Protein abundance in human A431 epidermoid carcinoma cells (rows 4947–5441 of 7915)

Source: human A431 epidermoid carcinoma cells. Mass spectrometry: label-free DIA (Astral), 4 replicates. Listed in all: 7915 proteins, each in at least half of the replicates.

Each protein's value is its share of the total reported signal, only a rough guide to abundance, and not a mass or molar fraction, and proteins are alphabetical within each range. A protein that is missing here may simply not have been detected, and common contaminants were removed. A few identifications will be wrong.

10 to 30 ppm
  AAMDC (Mth938 domain-containing protein)
  ABHD12 (Lysophosphatidylserine lipase ABHD12)
  ABR (Active breakpoint cluster region-related protein)
  AFG2B (ATPase family gene 2 protein homolog B)
  ATAD3B (ATPase family AAA domain-containing protein 3B)
  ATG12 (Ubiquitin-like protein ATG12)
  BAP1 (Ubiquitin carboxyl-terminal hydrolase BAP1)
  BSPRY (B box and SPRY domain-containing protein)
  CACUL1 (CDK2-associated and cullin domain-containing protein 1)
  CAV2 (Caveolin-2)
  CDK16 (Cyclin-dependent kinase 16)
  CENPF (Centromere protein F)
  CHCHD4 (Mitochondrial intermembrane space import and assembly protein 40)
  CHKA (Choline kinase alpha)
  CKAP2 (Cytoskeleton-associated protein 2)
  CLDND1 (Claudin domain-containing protein 1)
  COLGALT2 (Procollagen galactosyltransferase 2)
  CPNE2 (Copine-2)
  EZH2 (Histone-lysine N-methyltransferase EZH2)
  FAM184A (Protein FAM184A)
  FKBP14 (Peptidyl-prolyl cis-trans isomerase FKBP14)
  FPGS (Folylpolyglutamate synthase, mitochondrial)
  FZD6 (Frizzled-6)
  GPR180 (Integral membrane protein GPR180)
  HDHD2 (Haloacid dehalogenase-like hydrolase domain-containing protein 2)
  HSD17B7 (3-keto-steroid reductase/17-beta-hydroxysteroid dehydrogenase 7)
  IPO13 (Importin-13)
  KHK (Ketohexokinase)
  LYRM2 (LYR motif-containing protein 2)
  MIER1 (Mesoderm induction early response protein 1)
  MTMR2 (Phosphatidylinositol-3,5-bisphosphate 3-phosphatase MTMR2)
  NKAP (NF-kappa-B-activating protein)
  OVCA2 (Esterase OVCA2)
  PARVB (Beta-parvin)
  PCIF1 (mRNA (2'-O-methyladenosine-N(6)-)-methyltransferase)
  PLEKHA1 (Pleckstrin homology domain-containing family A member 1)
  PRR11 (Proline-rich protein 11)
  RAD1 (Cell cycle checkpoint protein RAD1)
  REEP4 (Receptor expression-enhancing protein 4)
  RWDD4 (RWD domain-containing protein 4)
  SAMD1 (Sterile alpha motif domain-containing protein 1)
  SFXN3 (Sideroflexin-3)
  SNX15 (Sorting nexin-15)
  SNX18 (Sorting nexin-18)
  STX18 (Syntaxin-18)
  SULT1A3/SULT1A4 (Sulfotransferase 1A3)
  TCF25 (Ribosome quality control complex subunit TCF25)
  THNSL1 (Threonine synthase-like 1)
  TP53BP2 (Apoptosis-stimulating of p53 protein 2)
  TRMT5 (tRNA (guanine(37)-N(1))-methyltransferase)
  TSC22D1 (TSC22 domain family protein 1)
  UBL7 (Ubiquitin-like protein 7)
  USE1 (Vesicle transport protein USE1)
  UXT (Protein UXT)
  VPS41 (Vacuolar protein sorting-associated protein 41 homolog)
  WDR20 (WD repeat-containing protein 20)
  YIPF3 (Protein YIPF3)
  ZBTB1 (Zinc finger and BTB domain-containing protein 1)
  ZMYND11 (Zinc finger MYND domain-containing protein 11)

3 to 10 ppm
  ABCB10 (ATP-binding cassette sub-family B member 10, mitochondrial)
  ABCB8 (Mitochondrial potassium channel ATP-binding subunit)
  ABCC4 (ATP-binding cassette sub-family C member 4)
  ABRACL (Costars family protein ABRACL)
  ACAA2 (3-ketoacyl-CoA thiolase, mitochondrial)
  ACAD11 (Acyl-CoA dehydrogenase family member 11)
  ACOT8 (Acyl-coenzyme A thioesterase 8)
  ACTR5 (Actin-related protein 5)
  ACTR8 (Actin-related protein 8)
  ADAM15 (Disintegrin and metalloproteinase domain-containing protein 15)
  ADAM8 (Disintegrin and metalloproteinase domain-containing protein 8)
  AFF4 (AF4/FMR2 family member 4)
  AGAP3 (Arf-GAP with GTPase, ANK repeat and PH domain-containing protein 3)
  ALG9 (Alpha-1,2-mannosyltransferase ALG9)
  ALOX12 (Polyunsaturated fatty acid lipoxygenase ALOX12)
  AMZ2 (Archaemetzincin-2)
  ANAPC16 (Anaphase-promoting complex subunit 16)
  ANKLE2 (Ankyrin repeat and LEM domain-containing protein 2)
  ANKRD40 (Ankyrin repeat domain-containing protein 40)
  ANO10 (Anoctamin-10)
  AP1S3 (AP-1 complex subunit sigma-3)
  AP3M2 (AP-3 complex subunit mu-2)
  AP4E1 (AP-4 complex subunit epsilon-1)
  APAF1 (Apoptotic protease-activating factor 1)
  APEX2 (DNA-(apurinic or apyrimidinic site) endonuclease 2)
  APH1A (Gamma-secretase subunit APH-1A)
  ARAP3 (Arf-GAP with Rho-GAP domain, ANK repeat and PH domain-containing protein 3)
  ARF3 (ADP-ribosylation factor 3)
  ARHGAP27 (Rho GTPase-activating protein 27)
  ARL14EP (ARL14 effector protein)
  ARL5B (ADP-ribosylation factor-like protein 5B)
  ATE1 (Arginyl-tRNA--protein transferase 1)
  ATF1 (Cyclic AMP-dependent transcription factor ATF-1)
  ATG3 (Ubiquitin-like-conjugating enzyme ATG3)
  ATP11C (Phospholipid-transporting ATPase IG)
  AUH (Methylglutaconyl-CoA hydratase, mitochondrial)
  AURKA (Aurora kinase A)
  AURKAIP1 (Small ribosomal subunit protein mS38)
  B3GLCT (Beta-1,3-glucosyltransferase)
  B4GALT7 (Beta-1,4-galactosyltransferase 7)
  BACC1 (BPTF-associated chromatin complex component 1)
  BACH1 (Transcription regulator protein BACH1)
  BBX (HMG box transcription factor BBX)
  BCAS3 (BCAS3 microtubule associated cell migration factor)
  BCS1L (Mitochondrial chaperone BCS1)
  BLOC1S6 (Biogenesis of lysosome-related organelles complex 1 subunit 6)
  BNIP2 (BCL2/adenovirus E1B 19 kDa protein-interacting protein 2)
  BPHL (Serine hydrolase BPHL)
  BRD8 (Bromodomain-containing protein 8)
  BTBD10 (BTB/POZ domain-containing protein 10)
  C1orf52 (UPF0690 protein C1orf52)
  C2CD5 (C2 domain-containing protein 5)
  C2orf69 (Mitochondrial protein C2orf69)
  CALCOCO2 (Calcium-binding and coiled-coil domain-containing protein 2)
  CAPN7 (Calpain-7)
  CARD19 (Caspase recruitment domain-containing protein 19)
  CARNMT1 (Carnosine N-methyltransferase)
  CBL (E3 ubiquitin-protein ligase CBL)
  CCDC51 (Mitochondrial potassium channel)
  CCDC85C (Coiled-coil domain-containing protein 85C)
  CCNT2 (Cyclin-T2)
  CCP110 (Centriolar coiled-coil protein of 110 kDa)
  CDCA3 (Cell division cycle-associated protein 3)
  CDK13 (Cyclin-dependent kinase 13)
  CDK18 (Cyclin-dependent kinase 18)
  CDK3 (Cyclin-dependent kinase 3)
  CDKAL1 (Threonylcarbamoyladenosine tRNA methylthiotransferase)
  CDS2 (Phosphatidate cytidylyltransferase 2)
  CEP135 (Centrosomal protein of 135 kDa)
  CEP290 (Centrosomal protein of 290 kDa)
  CEP44 (Centrosomal protein of 44 kDa)
  CEP76 (Centrosomal protein of 76 kDa)
  CEP85 (Centrosomal protein of 85 kDa)
  CERS5 (Ceramide synthase 5)
  CHEK2 (Serine/threonine-protein kinase Chk2)
  CHRAC1 (Chromatin accessibility complex protein 1)
  CHTF8 (Chromosome transmission fidelity protein 8 homolog)
  CIB1 (Calcium and integrin-binding protein 1)
  CKAP2L (Cytoskeleton-associated protein 2-like)
  CLASRP (CLK4-associating serine/arginine rich protein)
  CLCNKB (Chloride channel protein ClC-Kb)
  CLNS1A (Methylosome subunit pICln)
  CMTM4 (CKLF-like MARVEL transmembrane domain-containing protein 4)
  CNOT7 (CCR4-NOT transcription complex subunit 7)
  COMMD5 (COMM domain-containing protein 5)
  COMMD6 (COMM domain-containing protein 6)
  CORO2A (Coronin-2A)
  CPPED1 (Serine/threonine-protein phosphatase CPPED1)
  CROT (Peroxisomal carnitine O-octanoyltransferase)
  CUL7 (Cullin-7)
  CXADR (Coxsackievirus and adenovirus receptor)
  CYB5R4 (Cytochrome b5 reductase 4)
  CYBA (Cytochrome b-245 light chain)
  CYP2S1 (Cytochrome P450 2S1)
  DBN1 (Drebrin)
  DCAF4 (DDB1- and CUL4-associated factor 4)
  DCAF5 (DDB1- and CUL4-associated factor 5)
  DDAH2 (Putative hydrolase DDAH2)
  DDX11/DDX11L8 (ATP-dependent DNA helicase DDX11)
  DENND4C (DENN domain-containing protein 4C)
  DFFB (DNA fragmentation factor subunit beta)
  DHRS13 (Dehydrogenase/reductase SDR family member 13)
  DHRS3 (Short-chain dehydrogenase/reductase 3)
  DHX32 (Putative pre-mRNA-splicing factor ATP-dependent RNA helicase DHX32)
  DHX34 (Probable ATP-dependent RNA helicase DHX34)
  DNA2 (DNA replication ATP-dependent helicase/nuclease DNA2)
  DNAJB14 (DnaJ homolog subfamily B member 14)
  DNM1 (Dynamin-1)
  DPH1 (2-(3-amino-3-carboxypropyl)histidine synthase subunit 1)
  DSCC1 (Sister chromatid cohesion protein DCC1)
  DST (Dystonin)
  DTX2 (Probable E3 ubiquitin-protein ligase DTX2)
  DUSP11 (RNA/RNP complex-1-interacting phosphatase)
  E2F4 (Transcription factor E2F4)
  EFR3A (Protein EFR3 homolog A)
  EHMT1 (Histone-lysine N-methyltransferase EHMT1)
  EIF4ENIF1 (Eukaryotic translation initiation factor 4E transporter)
  ELF3 (ETS-related transcription factor Elf-3)
  ELL (RNA polymerase II elongation factor ELL)
  ELMOD2 (ELMO domain-containing protein 2)
  ELP5 (Elongator complex protein 5)
  EMB (Embigin)
  EPG5 (Ectopic P granules protein 5 homolog)
  EPN2 (Epsin-2)
  EPS8L1 (Epidermal growth factor receptor kinase substrate 8-like protein 1)
  ERCC1 (DNA excision repair protein ERCC-1)
  ERCC4 (DNA repair endonuclease XPF)
  ERCC6 (DNA excision repair protein ERCC-6)
  ERF (ETS domain-containing transcription factor ERF)
  ESCO2 (N-acetyltransferase ESCO2)
  ETFDH (Electron transfer flavoprotein-ubiquinone oxidoreductase, mitochondrial)
  ETV6 (Transcription factor ETV6)
  FAM20B (Glycosaminoglycan xylosylkinase)
  FAM234A (Protein FAM234A)
  FAM241A (Uncharacterized protein FAM241A)
  FAT3 (Protocadherin Fat 3)
  FBXL6 (F-box/LRR-repeat protein 6)
  FCHSD1 (F-BAR and double SH3 domains protein 1)
  FCHSD2 (F-BAR and double SH3 domains protein 2)
  FCSK (L-fucose kinase)
  FDX2 (Ferredoxin-2, mitochondrial)
  FMNL2 (Formin-like protein 2)
  FN1 (Fibronectin)
  FOXJ3 (Forkhead box protein J3)
  FRK (Tyrosine-protein kinase FRK)
  FUNDC1 (FUN14 domain-containing protein 1)
  FUT8 (Alpha-(1,6)-fucosyltransferase)
  FZD2 (Frizzled-2)
  GARS1 (Glycine--tRNA ligase)
  GCFC2 (Intron Large complex component GCFC2)
  GHDC (GH3 domain-containing protein)
  GLB1 (Beta-galactosidase)
  GLDC (Glycine dehydrogenase (decarboxylating), mitochondrial)
  GLRX (Glutaredoxin-1)
  GNA15 (Guanine nucleotide-binding protein subunit alpha-15)
  GOLGA1 (Golgin subfamily A member 1)
  GRAMD2B (GRAM domain-containing protein 2B)
  GSTCD (Glutathione S-transferase C-terminal domain-containing protein)
  GTF2A1 (Transcription initiation factor IIA subunit 1)
  GTF2H4 (General transcription factor IIH subunit 4)
  HAUS3 (HAUS augmin-like complex subunit 3)
  HAUS5 (HAUS augmin-like complex subunit 5)
  HDHD3 (Haloacid dehalogenase-like hydrolase domain-containing protein 3)
  HELZ2 (3'-5' exoribonuclease HELZ2)
  HERC2 (E3 ubiquitin-protein ligase HERC2)
  HMOX1 (Heme oxygenase 1)
  HOMEZ (Homeobox and leucine zipper protein Homez)
  HPS3 (BLOC-2 complex member HPS3)
  HSD17B11 (Estradiol 17-beta-dehydrogenase 11)
  HSPG2 (Basement membrane-specific heparan sulfate proteoglycan core protein)
  ID1 (DNA-binding protein inhibitor ID-1)
  IFT57 (Intraflagellar transport protein 57 homolog)
  IKZF4 (Zinc finger protein Eos)
  INO80E (INO80 complex subunit E)
  INPP4B (Inositol polyphosphate 4-phosphatase type II)
  INPP5K (Inositol polyphosphate 5-phosphatase K)
  INTS10 (Integrator complex subunit 10)
  INTS2 (Integrator complex subunit 2)
  INTS4 (Integrator complex subunit 4)
  IPO8 (Importin-8)
  ITPRID2 (Protein ITPRID2)
  JAK1 (Tyrosine-protein kinase JAK1)
  JCAD (Junctional cadherin 5-associated protein)
  JMJD8 (JmjC domain-containing protein 8)
  KAT8 (Histone acetyltransferase KAT8)
  KCTD5 (BTB/POZ domain-containing protein KCTD5)
  KDM3A (Lysine-specific demethylase 3A)
  KHNYN (Protein KHNYN)
  KIF1C (Kinesin-like protein KIF1C)
  KIF20A (Kinesin-like protein KIF20A)
  KIFAP3 (Kinesin-associated protein 3)
  KNL1 (Outer kinetochore KNL1 complex subunit KNL1)
  LAMB2 (Laminin subunit beta-2)
  LEPROTL1 (Leptin receptor overlapping transcript-like 1)
  LIMD1 (LIM domain-containing protein 1)
  LRCH1 (Leucine-rich repeat and calponin homology domain-containing protein 1)
  LRCH3 (DISP complex protein LRCH3)
  LRRC20 (Leucine-rich repeat-containing protein 20)
  MALSU1 (Mitochondrial assembly of ribosomal large subunit protein 1)
  MANBAL (Protein MANBAL)
  MAPK6 (Mitogen-activated protein kinase 6)
  MAPK8 (Mitogen-activated protein kinase 8)
  MARCHF7 (E3 ubiquitin-protein ligase MARCHF7)
  MBNL2 (Muscleblind-like protein 2)
  MCC (Colorectal mutant cancer protein)
  MCM8 (DNA helicase MCM8)
  MEA1 (Male-enhanced antigen 1)
  MED19 (Mediator of RNA polymerase II transcription subunit 19)
  MED30 (Mediator of RNA polymerase II transcription subunit 30)
  MICAL3 ([F-actin]-monooxygenase MICAL3)
  MICALL2 (MICAL-like protein 2)
  MICOS10 (MICOS complex subunit MIC10)
  MINDY3 (Ubiquitin carboxyl-terminal hydrolase MINDY-3)
  MITD1 (MIT domain-containing protein 1)
  MKNK1 (MAP kinase-interacting serine/threonine-protein kinase 1)
  MOCS2 (Molybdopterin synthase catalytic subunit)
  MORF4L1 (Mortality factor 4-like protein 1)
  MPHOSPH8 (M-phase phosphoprotein 8)
  MPP1 (55 kDa erythrocyte membrane protein)
  MST1R (Macrophage-stimulating protein receptor)
  MSTO1 (Protein misato homolog 1)
  MT-CO1 (Cytochrome c oxidase subunit 1)
  MT-ND1 (NADH-ubiquinone oxidoreductase chain 1)
  MTFR1 (Mitochondrial fission regulator 1)
  MTMR6 (Phosphatidylinositol-3,5-bisphosphate 3-phosphatase MTMR6)
  MTMR9 (Myotubularin-related protein 9)
  MUL1 (Mitochondrial ubiquitin ligase activator of NFKB 1)
  MYD88 (Myeloid differentiation primary response protein MyD88)
  NAA20 (N-alpha-acetyltransferase 20)
  NAA40 (N-alpha-acetyltransferase 40)
  NAB2 (NGFI-A-binding protein 2)
  NAGA (Alpha-N-acetylgalactosaminidase)
  NAGPA (N-acetylglucosamine-1-phosphodiester alpha-N-acetylglucosaminidase)
  NAT1 (Arylamine N-acetyltransferase 1)
  NCAPH2 (Condensin-2 complex subunit H2)
  NCK2 (Cytoplasmic protein NCK2)
  NCOA3 (Nuclear receptor coactivator 3)
  NCOR2 (Nuclear receptor corepressor 2)
  NECAP2 (Adaptin ear-binding coat-associated protein 2)
  NELFE (Negative elongation factor E)
  NEURL4 (Neuralized-like protein 4)
  NFIB (Nuclear factor 1 B-type)
  NFKBIE (NF-kappa-B inhibitor epsilon)
  NFXL1 (NF-X1-type zinc finger protein NFXL1)
  NHS (Actin remodeling regulator NHS)
  NHSL1 (NHS-like protein 1)
  NKTR (NK-tumor recognition protein)
  NOL12 (Nucleolar protein 12)
  NOP9 (Nucleolar protein 9)
  NOTCH2 (Neurogenic locus notch homolog protein 2)
  NPEPL1 (Probable aminopeptidase NPEPL1)
  NPRL3 (GATOR1 complex protein NPRL3)
  NQO1 (NAD(P)H dehydrogenase [quinone] 1)
  NSD2 (Histone-lysine N-methyltransferase NSD2)
  NSMCE4A (Non-structural maintenance of chromosomes element 4 homolog A)
  NT5DC2 (5'-nucleotidase domain-containing protein 2)
  OBSCN (Obscurin)
  OSBPL2 (Oxysterol-binding protein-related protein 2)
  OSTC (Oligosaccharyltransferase complex subunit OSTC)
  OSTM1 (Osteopetrosis-associated transmembrane protein 1)
  PARG (Poly(ADP-ribose) glycohydrolase)
  PCGF6 (Polycomb group RING finger protein 6)
  PCNT (Pericentrin)
  PDCD2 (Programmed cell death protein 2)
  PDCD7 (Programmed cell death protein 7)
  PDCL (Phosducin-like protein)
  PDE4DIP (Myomegalin)
  PDK3 ([Pyruvate dehydrogenase (acetyl-transferring)] kinase isozyme 3, mitochondrial)
  PDZD11 (PDZ domain-containing protein 11)
  PFDN1 (Prefoldin subunit 1)
  PHACTR2 (Phosphatase and actin regulator 2)
  PHC3 (Polyhomeotic-like protein 3)
  PHKA1 (Phosphorylase b kinase regulatory subunit alpha, skeletal muscle isoform)
  PHRF1 (PHD and RING finger domain-containing protein 1)
  PI4KB (Phosphatidylinositol 4-kinase beta)
  PIEZO1 (Piezo-type mechanosensitive ion channel component 1)
  PIGU (GPI-anchor transamidase component PIGU)
  PIKFYVE (1-phosphatidylinositol 3-phosphate 5-kinase)
  PIP4K2B (Phosphatidylinositol 5-phosphate 4-kinase type-2 beta)
  PKP4 (Plakophilin-4)
  PLEKHA6 (Pleckstrin homology domain-containing family A member 6)
  PNISR (Arginine/serine-rich protein PNISR)
  PNPLA2 (Patatin-like phospholipase domain-containing protein 2)
  POLE2 (DNA polymerase epsilon subunit 2)
  POLR2D (DNA-directed RNA polymerase II subunit RPB4)
  POLR3D (DNA-directed RNA polymerase III subunit RPC4)
  PPP6R2 (Serine/threonine-protein phosphatase 6 regulatory subunit 2)
  PRKCA (Protein kinase C alpha type)
  PRKCZ (Protein kinase C zeta type)
  PRKD2 (Serine/threonine-protein kinase D2)
  PROM2 (Prominin-2)
  PTDSS2 (Phosphatidylserine synthase 2)
  PTP4A1 (Protein tyrosine phosphatase type IVA 1)
  PTPRA (Receptor-type tyrosine-protein phosphatase alpha)
  PTPRK (Receptor-type tyrosine-protein phosphatase kappa)
  QSOX1 (Sulfhydryl oxidase 1)
  RAB3A (Ras-related protein Rab-3A)
  RAB3IP (Rab-3A-interacting protein)
  RAB4B (Ras-related protein Rab-4B)
  RABEP1 (Rab GTPase-binding effector protein 1)
  RABIF (Guanine nucleotide exchange factor MSS4)
  RAD51AP1 (RAD51-associated protein 1)
  RAD51C (DNA repair protein RAD51 homolog 3)
  RALGPS2 (Ras-specific guanine nucleotide-releasing factor RalGPS2)
  RASA2 (Ras GTPase-activating protein 2)
  RBM23 (Probable RNA-binding protein 23)
  REPIN1 (DNA-binding protein REPIN1)
  RGS19 (Regulator of G-protein signaling 19)
  RHOT1 (Mitochondrial Rho GTPase 1)
  RILPL1 (RILP-like protein 1)
  RILPL2 (RILP-like protein 2)
  RINT1 (RAD50-interacting protein 1)
  RNASEL (2-5A-dependent ribonuclease)
  RNASET2 (Ribonuclease T2)
  RND3 (Rho-related GTP-binding protein RhoE)
  RNF10 (E3 ubiquitin-protein ligase RNF10)
  RNF123 (E3 ubiquitin-protein ligase RNF123)
  RNF14 (E3 ubiquitin-protein ligase RNF14)
  RNF25 (E3 ubiquitin-protein ligase RNF25)
  RNGTT (mRNA-capping enzyme)
  RPP25 (Ribonuclease P protein subunit p25)
  RPUSD3 (Mitochondrial mRNA pseudouridine synthase RPUSD3)
  RRM2B (Ribonucleoside-diphosphate reductase subunit M2 B)
  RSRC1 (Serine/Arginine-related protein 53)
  RSRC2 (Arginine/serine-rich coiled-coil protein 2)
  SBNO2 (Protein strawberry notch homolog 2)
  SELENOS (Selenoprotein S)
  SEPTIN6 (Septin-6)
  SESN2 (Sestrin-2)
  SETD2 (Histone-lysine N-methyltransferase SETD2)
  SETDB1 (Histone-lysine N-methyltransferase SETDB1)
  SETX (Probable helicase senataxin)
  SH2D3A (SH2 domain-containing protein 3A)
  SH3BP4 (SH3 domain-binding protein 4)
  SH3BP5L (SH3 domain-binding protein 5-like)
  SHKBP1 (SH3KBP1-binding protein 1)
  SHOC2 (Leucine-rich repeat protein SHOC-2)
  SHPK (Sedoheptulokinase)
  SIPA1L3 (Signal-induced proliferation-associated 1-like protein 3)
  SIRT1 (NAD-dependent protein deacetylase sirtuin-1)
  SIRT3 (NAD-dependent protein deacetylase sirtuin-3, mitochondrial)
  SKA2 (Spindle and kinetochore-associated protein 2)
  SKA3 (Spindle and kinetochore-associated protein 3)
  SLC12A7 (Solute carrier family 12 member 7)
  SLC17A5 (Sialin)
  SLC20A2 (Sodium-dependent phosphate transporter 2)
  SLC27A4 (Long-chain fatty acid transport protein 4)
  SLC38A10 (Solute carrier family 38 member 10)
  SLC39A1 (Zinc transporter ZIP1)
  SLMAP (Sarcolemmal membrane-associated protein)
  SMIM13 (Small integral membrane protein 13)
  SMPDL3B (Acid sphingomyelinase-like phosphodiesterase 3b)
  SNAPIN (SNARE-associated protein Snapin)
  SPICE1 (Spindle and centriole-associated protein 1)
  SPINT1 (Kunitz-type protease inhibitor 1)
  SRGAP1 (SLIT-ROBO Rho GTPase-activating protein 1)
  STARD3NL (STARD3 N-terminal-like protein)
  STAT5B (Signal transducer and activator of transcription 5B)
  STXBP1 (Syntaxin-binding protein 1)
  SUDS3 (Sin3 histone deacetylase corepressor complex component SDS3)
  SULT2B1 (Sulfotransferase 2B1)
  SURF2 (Surfeit locus protein 2)
  SYNE2 (Nesprin-2)
  TAF1 (Transcription initiation factor TFIID subunit 1)
  TAF12 (Transcription initiation factor TFIID subunit 12)
  TAF4 (Transcription initiation factor TFIID subunit 4)
  TAF6 (Transcription initiation factor TFIID subunit 6)
  TAOK1 (Serine/threonine-protein kinase TAO1)
  TASOR2 (Protein TASOR 2)
  TBC1D13 (TBC1 domain family member 13)
  TBC1D17 (TBC1 domain family member 17)
  TBC1D24 (TBC1 domain family member 24)
  TCF3 (Transcription factor E2-alpha)
  TCIRG1 (V-type proton ATPase 116 kDa subunit a 3)
  TEAD1 (Transcriptional enhancer factor TEF-1)
  TEFM (Transcription elongation factor, mitochondrial)
  TFCP2 (Alpha-globin transcription factor CP2)
  TGFBRAP1 (Transforming growth factor-beta receptor-associated protein 1)
  THBS1 (Thrombospondin-1)
  TICRR (Treslin)
  TIMM8B (Mitochondrial import inner membrane translocase subunit Tim8 B)
  TLE3 (Transducin-like enhancer protein 3)
  TLK1 (Serine/threonine-protein kinase tousled-like 1)
  TMEM128 (Transmembrane protein 128)
  TMEM35B (Transmembrane protein 35B)
  TMEM38A (Trimeric intracellular cation channel type A)
  TMEM63A (Mechanosensitive cation channel TMEM63A)
  TMEM87B (Transmembrane protein 87B)
  TNFRSF21 (Tumor necrosis factor receptor superfamily member 21)
  TOLLIP (Toll-interacting protein)
  TOPBP1 (DNA topoisomerase 2-binding protein 1)
  TOX4 (TOX high mobility group box family member 4)
  TP53I3 (Quinone oxidoreductase PIG3)
  TRAF6 (TNF receptor-associated factor 6)
  TRAPPC2/TRAPPC2B (Trafficking protein particle complex subunit 2)
  TRAPPC6A (Trafficking protein particle complex subunit 6A)
  TRIM27 (Zinc finger protein RFP)
  TRIM32 (E3 ubiquitin-protein ligase TRIM32)
  TRIM4 (E3 ubiquitin-protein ligase TRIM4)
  TRIT1 (tRNA dimethylallyltransferase)
  TRUB2 (Pseudouridylate synthase TRUB2, mitochondrial)
  TSC22D4 (TSC22 domain family protein 4)
  TSEN15 (tRNA-splicing endonuclease subunit Sen15)
  TSEN54 (tRNA-splicing endonuclease subunit Sen54)
  TSPAN14 (Tetraspanin-14)
  TSPAN15 (Tetraspanin-15)
  TTC19 (Tetratricopeptide repeat protein 19, mitochondrial)
  TUFT1 (Tuftelin)
  TUSC2 (Tumor suppressor candidate 2)
  TUT7 (Terminal uridylyltransferase 7)
  TYW3 (tRNA wybutosine-synthesizing protein 3 homolog)
  UIMC1 (BRCA1-A complex subunit RAP80)
  UNC119B (Protein unc-119 homolog B)
  USP1 (Ubiquitin carboxyl-terminal hydrolase 1)
  USP32 (Ubiquitin carboxyl-terminal hydrolase 32)
  USP6NL (USP6 N-terminal-like protein)
  VEZF1 (Vascular endothelial zinc finger 1)
  VPS37A (Vacuolar protein sorting-associated protein 37A)
  VPS39 (Vam6/Vps39-like protein)
  WASF1 (Actin-binding protein WASF1)
  WDR45 (WD repeat domain phosphoinositide-interacting protein 4)
  WDR89 (WD repeat-containing protein 89)
  WDR91 (WD repeat-containing protein 91)
  WRAP53 (Telomerase Cajal body protein 1)
  WWTR1 (WW domain-containing transcription regulator protein 1)
  YBEY (Endoribonuclease YbeY)
  YIF1B (Protein YIF1B)
  ZFAND5 (AN1-type zinc finger protein 5)
  ZFYVE19 (Abscission/NoCut checkpoint regulator)
  ZFYVE21 (Zinc finger FYVE domain-containing protein 21)
  ZHX2 (Zinc fingers and homeoboxes protein 2)
  ZNF318 (Zinc finger protein 318)
  ZNF574 (Zinc finger protein 574)
  ZNF579 (Zinc finger protein 579)
  ZNF687 (Zinc finger protein 687)
  ZNHIT3 (Zinc finger HIT domain-containing protein 3)